Title: RBP5 (Cellular retinol binding protein 5) in Sus scrofa [B9P3U4]

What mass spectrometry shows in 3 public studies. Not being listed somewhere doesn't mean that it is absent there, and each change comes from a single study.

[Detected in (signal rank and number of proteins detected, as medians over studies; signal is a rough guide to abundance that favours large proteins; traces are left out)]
  liver — no. 1100 of 1900 (1 study)
  pancreas — no. 4400 of 6900 (1 study)

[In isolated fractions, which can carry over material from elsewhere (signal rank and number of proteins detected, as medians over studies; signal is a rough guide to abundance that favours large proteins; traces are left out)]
  kidney, cytosol — no. 120 of 1600 (1 study)
  liver, cytosol — no. 300 of 1300 (1 study)